# PF3D7_0614900 (Uncharacterized protein), Plasmodium falciparum

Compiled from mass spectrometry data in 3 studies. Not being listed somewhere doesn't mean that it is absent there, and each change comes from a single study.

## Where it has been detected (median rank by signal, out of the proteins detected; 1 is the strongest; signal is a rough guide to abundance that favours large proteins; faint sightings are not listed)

  cultured cells (Plasmodium falciparum with Homo sapiens) — rank 1100 of 2500 (1 study)
  cultured cells — rank 2000 of 3900 (2 studies, 1500 to 2500)
  gametocytes — rank 2800 of 4300 (1 study)

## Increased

  Plasmodium falciparum IGP2 gametocytes in cultured human red blood cells; DPL deletion vs wild type, day 6: 1.9-fold (n=4)
  Plasmodium falciparum IGP2 gametocytes in cultured human red blood cells; DPL deletion vs wild type, day 9: 1.6-fold (n=4)

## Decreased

  Plasmodium falciparum parasites in cultured human red blood cells, whole cell lysate; GID1 knockout vs wild type: 1.6-fold (n=5)
  Plasmodium falciparum parasites in cultured human red blood cells, whole cell lysate; GID2 knockout vs wild type: 1.7-fold (n=5)